**CELE_W09C5.1 – Ribosome biogenesis protein NSA2 homolog in Caenorhabditis elegans**

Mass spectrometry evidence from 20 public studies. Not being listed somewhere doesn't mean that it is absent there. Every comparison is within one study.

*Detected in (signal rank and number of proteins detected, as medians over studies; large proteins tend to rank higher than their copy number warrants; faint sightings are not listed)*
- gonad | no. 560 of 2500 (1 study)
- whole body | no. 1100 of 5100 (3 studies, 960 to 1100)
- whole organism | no. 1400 of 4100 (6 studies, 1100 to 2000)
- whole animal | no. 1800 of 5000 (3 studies, 1100 to 1900)
- larva | no. 1700 of 3300 (1 study)
- young adult | no. 2400 of 5200 (2 studies, 2100 to 2800)

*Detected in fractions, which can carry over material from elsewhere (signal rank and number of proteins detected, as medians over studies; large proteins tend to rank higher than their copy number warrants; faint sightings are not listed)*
- whole animal, polysomes | no. 680 of 2900 (1 study)
- whole animal, insoluble fraction | no. 890 of 3900 (1 study)

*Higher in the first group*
- L3 larvae (exiting dauer) vs dauer larvae [whole daf-2(e1370) mutant Caenorhabditis elegans larvae]: quantified only in L3 larva (n=3)
- ncl-1 RNAi vs control RNAi at adult day 6 [whole adult Caenorhabditis elegans worms fed E. coli HT115]: 2.1× (n=5)
- ncl-1 RNAi vs control RNAi at adult day 12 [whole adult Caenorhabditis elegans worms fed E. coli HT115]: 2.6× (n=5)

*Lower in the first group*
- adult day 10 vs adult day 1 [single whole adult Caenorhabditis elegans worms]: 2.7× (n=10)
- UV-B (60 mJ/cm2, 6 h) vs mock treatment [whole L1 larvae of Caenorhabditis elegans (wild type N2)]: 1.9× (n=5)
- added Hsp17 vs no added chaperone [soluble fraction of lysate from non-synchronized hsp-17 deletion Caenorhabditis elegans heated at 37 °C]: 2× (n=4)
- tif-1A RNAi vs control RNAi at adult day 12 [whole adult Caenorhabditis elegans worms fed E. coli HT115]: 3.5× (n=5)
- adult day 12 vs adult day 2, both control RNAi [whole adult Caenorhabditis elegans worms fed E. coli HT115]: 2.4× (n=5)
- 200 µg/mL silica nanoparticles vs water mock control [whole 4-day-old adult Caenorhabditis elegans EG1285 unc-47p::GFP GABAergic reporter worms]: 2.1× (n=6)

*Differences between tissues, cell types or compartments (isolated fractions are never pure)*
- gonad vs intestine, single-worm tissue [Caenorhabditis elegans]: 12× higher (n=6)
- gonad vs intestine, tissue pooled from five worms [Caenorhabditis elegans]: 3.2× higher (n=4)
- gonad vs intestine [Caenorhabditis elegans]: 7.9× higher (n=3)